== Danio rerio gcdha, Glutaryl-CoA dehydrogenase, mitochondrial [Q6P3I8] ==

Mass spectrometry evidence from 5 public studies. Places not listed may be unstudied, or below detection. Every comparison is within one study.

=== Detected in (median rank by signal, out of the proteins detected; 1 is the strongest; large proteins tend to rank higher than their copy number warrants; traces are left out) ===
* ventricle: no. 640 of 5000 (1 study)
* atrium: no. 980 of 5300 (1 study)
* larval trunk: no. 1600 of 5700 (1 study)
* embryo: no. 1500 of 3800 (1 study)
* heart: no. 820 of 1200 (1 study)
* PAC2 cells: no. 2600 of 6400 (1 study)